ERH (Enhancer of rudimentary homolog) in Chlorocebus sabaeus [A0A0D9RKV5]

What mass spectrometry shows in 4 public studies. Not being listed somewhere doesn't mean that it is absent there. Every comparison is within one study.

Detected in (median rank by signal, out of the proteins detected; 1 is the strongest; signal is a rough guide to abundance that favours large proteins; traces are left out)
  COS-7 cells | rank 670 of 7900 (1 study)
  Vero E6 cells (Chlorocebus sabaeus with Severe acute respiratory syndrome coronavirus 2) | rank 1100 of 4400 (3 studies, 1000 to 1400)
  Vero E6 cells | rank 1300 of 5100 (2 studies)